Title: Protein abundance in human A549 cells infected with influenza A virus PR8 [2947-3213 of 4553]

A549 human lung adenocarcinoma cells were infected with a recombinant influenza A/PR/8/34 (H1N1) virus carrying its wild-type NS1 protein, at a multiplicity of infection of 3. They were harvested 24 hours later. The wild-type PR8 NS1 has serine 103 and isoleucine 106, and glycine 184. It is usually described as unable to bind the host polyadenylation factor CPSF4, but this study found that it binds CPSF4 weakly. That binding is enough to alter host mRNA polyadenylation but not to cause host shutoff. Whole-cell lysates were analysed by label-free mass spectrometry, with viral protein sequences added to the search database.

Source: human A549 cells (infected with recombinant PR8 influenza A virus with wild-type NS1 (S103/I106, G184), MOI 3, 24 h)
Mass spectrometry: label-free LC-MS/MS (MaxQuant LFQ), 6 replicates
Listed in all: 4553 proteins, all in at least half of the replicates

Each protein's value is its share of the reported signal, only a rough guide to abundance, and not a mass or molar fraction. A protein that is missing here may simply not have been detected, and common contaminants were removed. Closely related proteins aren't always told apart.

RAB11FIP1: 21 ppm; UBE2L6: 21 ppm; WASL: 21 ppm; ZC3H18: 21 ppm; USP3: 21 ppm; LMAN2L: 21 ppm; NSRP1: 21 ppm; CTSC: 21 ppm; RSF1: 21 ppm; GNPAT: 21 ppm; UGT1A9/UGT1A10/UGT1A8: 21 ppm; PKN1: 21 ppm; UBL5: 21 ppm; TBK1: 21 ppm; COG4: 21 ppm; AK6: 21 ppm; SMARCD1: 21 ppm.
TEX264: 21 ppm; MFGE8: 21 ppm; PHF5A: 21 ppm; PRKAB1: 21 ppm; MYO5C: 21 ppm; ECSIT: 21 ppm, detected in 4 of 6; RPRD1A: 21 ppm; ADD2: 21 ppm; RTCA: 21 ppm; PIK3C2A: 21 ppm; CHAF1B: 21 ppm; RBM47: 21 ppm; ATP6AP1: 21 ppm; TOR1B: 21 ppm; TOR1A: 21 ppm; SDC4: 21 ppm; LSM7: 21 ppm, detected in 5 of 6.
CCDC9: 21 ppm; CBX8: 21 ppm; MAP2K4: 21 ppm; THOC6: 21 ppm; DENND4C: 21 ppm; SMC6: 21 ppm; NHP2: 21 ppm; TPP1: 21 ppm, detected in 5 of 6; GINS2: 21 ppm; PALM2AKAP2: 21 ppm; RMDN2: 21 ppm, detected in 3 of 6; C17orf75: 21 ppm; ARHGAP5: 21 ppm; CHAMP1: 21 ppm; WDR33: 20 ppm; TBC1D23: 20 ppm; RDH14: 20 ppm.
AMPD2: 20 ppm; CDC123: 20 ppm; LIMD1: 20 ppm; PDIA5: 20 ppm; PLOD1: 20 ppm; ENO3: 20 ppm; EIPR1: 20 ppm; USP24: 20 ppm; PON3: 20 ppm; AKT1: 20 ppm; GNAI1: 20 ppm; NDC1: 20 ppm; RPP38: 20 ppm; SMPD4: 20 ppm; MRTFB: 20 ppm; MRPS24: 20 ppm; CLPP: 20 ppm.
TMEM70: 20 ppm; SMNDC1: 20 ppm; NADK2: 20 ppm; VPS25: 20 ppm; HSPA12A: 20 ppm; CHMP6: 20 ppm; YTHDC2: 20 ppm; DMD: 20 ppm, detected in 4 of 6; MRPL23: 20 ppm; HAUS6: 20 ppm; UBE2R2: 20 ppm; PRKACA: 20 ppm; UTP25: 20 ppm; PLCG1: 20 ppm; GAK: 20 ppm; MLLT11: 20 ppm; PSMB9: 20 ppm.
CACNA2D1: 20 ppm; PLAU: 20 ppm; CDK12: 20 ppm; ELP2: 20 ppm; SHOC2: 20 ppm; GOLGA1: 20 ppm; DNAJB12: 20 ppm; AFAP1: 20 ppm; RBBP6: 20 ppm; NAPG: 20 ppm; ADPGK: 20 ppm; FAM83H: 20 ppm; MYD88: 19 ppm; WDR55: 19 ppm; MRPL34: 19 ppm; MAD2L1: 19 ppm; AKAP1: 19 ppm.
URB1: 19 ppm; TP53RK: 19 ppm; COMMD10: 19 ppm; RBM19: 19 ppm; F11R: 19 ppm; BET1: 19 ppm; GCA: 19 ppm; CCDC51: 19 ppm; CEP112: 19 ppm, detected in 3 of 6; AGMAT: 19 ppm; RAF1: 19 ppm; SPDL1: 19 ppm; LNPK: 19 ppm; HSBP1: 19 ppm; SNX8: 19 ppm; ELMO2: 19 ppm; ISCU: 19 ppm.
PEX19: 19 ppm; KYAT3: 19 ppm; SLC7A11: 19 ppm; STAU2: 19 ppm; STAT5B/STAT5A: 19 ppm; CA8: 19 ppm; NR0B1: 19 ppm; VAV2: 19 ppm; PSMG2: 19 ppm; CLPTM1L: 19 ppm; MAP3K9: 19 ppm, detected in 4 of 6; MLH1: 19 ppm; REXO4: 19 ppm; ARSL: 19 ppm; COG6: 19 ppm; METTL13: 19 ppm; NDUFB8: 19 ppm.
BTAF1: 19 ppm; ANKRD28: 19 ppm; CASP3: 19 ppm; POP4: 19 ppm; EPS15: 19 ppm; METTL3: 19 ppm; BRI3BP: 19 ppm; ATP6V0C: 19 ppm; GPC1: 19 ppm; PRPF38A: 19 ppm; ITPRIP: 19 ppm; TMED5: 19 ppm; CAMK2G: 19 ppm; STRN4: 19 ppm; CD99L2: 19 ppm, detected in 5 of 6; PARP14: 19 ppm; CLP1: 19 ppm.
UEVLD: 19 ppm; CWC27: 19 ppm; MTIF2: 19 ppm; TIMMDC1: 19 ppm; POGZ: 18 ppm; RSL24D1: 18 ppm; PRKCI: 18 ppm, detected in 5 of 6; PHIP: 18 ppm; RPS6KA1: 18 ppm; KCTD15: 18 ppm; NDUFAF4: 18 ppm; GPN1: 18 ppm; TTI1: 18 ppm; DHODH: 18 ppm; MGME1: 18 ppm; FANCD2: 18 ppm; SSH3: 18 ppm.
RBBP9: 18 ppm; GINS1: 18 ppm; GADD45GIP1: 18 ppm; NELFE: 18 ppm; RMDN3: 18 ppm; CNTRL: 18 ppm, detected in 4 of 6; RBBP5: 18 ppm; NTS: 18 ppm, detected in 5 of 6; LLGL2: 18 ppm; WDR73: 18 ppm; COG7: 18 ppm; ITPRID2: 18 ppm; SMG9: 18 ppm; SREK1: 18 ppm; PDE3A: 18 ppm; SCAF11: 18 ppm; COA6: 18 ppm.
DHX32: 18 ppm; EDC3: 18 ppm; DPYSL3: 18 ppm; IWS1: 18 ppm; ATG5: 18 ppm; BCAT1: 18 ppm, detected in 5 of 6; SLC27A4: 18 ppm; HGH1: 18 ppm; EML2: 18 ppm; STK26: 18 ppm; ITGB4: 18 ppm; TRIP4: 18 ppm; ARF5: 18 ppm; TRIM26: 18 ppm; NUBP1: 18 ppm; CASP7: 18 ppm; MRPL51: 18 ppm.
CFDP1: 18 ppm, detected in 5 of 6; GYS1: 18 ppm; ARID2: 18 ppm; UNC119B: 18 ppm; POLA2: 17 ppm, detected in 5 of 6; SPTLC2: 17 ppm; CHMP7: 17 ppm; UPF3B: 17 ppm; GALNT4: 17 ppm; CDK9: 17 ppm; EMC3: 17 ppm; WDR74: 17 ppm; SRBD1: 17 ppm; ASAP1: 17 ppm; LYRM4: 17 ppm; TRIO: 17 ppm; VPS33A: 17 ppm, detected in 5 of 6.
PODXL: 17 ppm; NMES1: 17 ppm; COMMD9: 17 ppm; QSOX2: 17 ppm; MORF4L2: 17 ppm; TRAPPC3: 17 ppm; TMEM33: 17 ppm, detected in 4 of 6; ORC4: 17 ppm; MAD1L1: 17 ppm; RAB4A: 17 ppm; ACTC1/ACTA1: 17 ppm; INTS13: 17 ppm; POF1B: 17 ppm; PEX14: 17 ppm; BPHL: 17 ppm; ATG16L1: 17 ppm; SETD7: 17 ppm, detected in 5 of 6.
PHLDA2: 17 ppm; HDHD3: 17 ppm, detected in 5 of 6; LZIC: 17 ppm; PHF14: 17 ppm; LENG8: 17 ppm; INTS3: 17 ppm; USP48: 17 ppm; RIPK2: 17 ppm; SCARB1: 17 ppm; LLPH: 17 ppm; DGUOK: 17 ppm; AURKB: 17 ppm; HMGCL: 17 ppm; BUD31: 17 ppm; DLG1: 17 ppm; DDAH2: 17 ppm; STX12: 17 ppm.
SLC26A2: 17 ppm; UBQLN2: 17 ppm; POLR3E: 17 ppm, detected in 5 of 6; RPP40: 17 ppm; INPPL1: 17 ppm; SELENBP1: 17 ppm; DDI2: 17 ppm; HECTD3: 17 ppm; COMMD8: 17 ppm, detected in 5 of 6; LAMP1: 17 ppm; RB1: 17 ppm; PARVB: 17 ppm.